Homo sapiens 5-aminolevulinate synthase, erythroid-specific, mitochondrial (ALAS2)

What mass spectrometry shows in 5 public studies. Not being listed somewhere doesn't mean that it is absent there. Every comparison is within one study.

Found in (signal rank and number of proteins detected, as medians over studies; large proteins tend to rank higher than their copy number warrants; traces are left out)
- bone marrow reticulocytes; no. 650 of 1700 (1 study)
- vertebra bone marrow; no. 2200 of 5400 (1 study)
- pelvis bone marrow; no. 2500 of 5500 (1 study)
- K562 cells; no. 4200 of 7700 (2 studies, 3800 to 4500)

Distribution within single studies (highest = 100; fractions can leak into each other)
- bone marrow reticulocytes 100

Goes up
- FACS-sorted erythroid cells from in vitro differentiation of human CD34+ hematopoietic stem and progenitor cells; late basophilic stage vs proerythroblast/early basophilic stage: 2.1-fold (n=4)
- FACS-sorted erythroid cells from in vitro differentiation of human CD34+ hematopoietic stem and progenitor cells; polychromatophilic stage vs late basophilic stage: 2.4-fold (n=4)
- FACS-sorted erythroid cells from in vitro differentiation of human CD34+ hematopoietic stem and progenitor cells; orthochromatic stage vs polychromatophilic stage: 1.8-fold (n=4)